Title: sodA Superoxide dismutase [Mn] in Mycolicibacterium smegmatis

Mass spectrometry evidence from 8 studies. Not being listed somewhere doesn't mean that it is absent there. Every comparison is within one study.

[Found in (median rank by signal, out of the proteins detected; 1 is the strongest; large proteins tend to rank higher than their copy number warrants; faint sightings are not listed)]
cultured cells | no. 89 of 2800 (7 studies, 7 to 460)

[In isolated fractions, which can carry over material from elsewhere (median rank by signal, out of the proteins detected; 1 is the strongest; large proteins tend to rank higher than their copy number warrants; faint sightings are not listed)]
cultured cells, soluble fraction | no. 130 of 1600 (1 study)
cultured cells, ribosomes | no. 660 of 3100 (1 study)